Sus scrofa TRDN (triadin) [ENSSSCP00000068792.1]

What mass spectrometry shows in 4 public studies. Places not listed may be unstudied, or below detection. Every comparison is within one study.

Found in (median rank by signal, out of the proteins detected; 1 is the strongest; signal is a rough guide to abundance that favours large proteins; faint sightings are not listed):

- fermented sausage (Sus scrofa with Lactococcus lactis) — no. 92 of 1900 (1 study)
- skeletal muscle — no. 640 of 1900 (2 studies, 380 to 900)
- longissimus dorsi muscle — no. 1100 of 5100 (1 study)

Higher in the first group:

- 6 months vs 0 months old, large-body Lijiang pigs — longissimus dorsi muscle of large-body Lijiang pigs — 5.6-fold (n=3)
- 6 months vs 0 months old, small-body Lijiang pigs — longissimus dorsi muscle of small-body Lijiang pigs — 3.8-fold (n=3)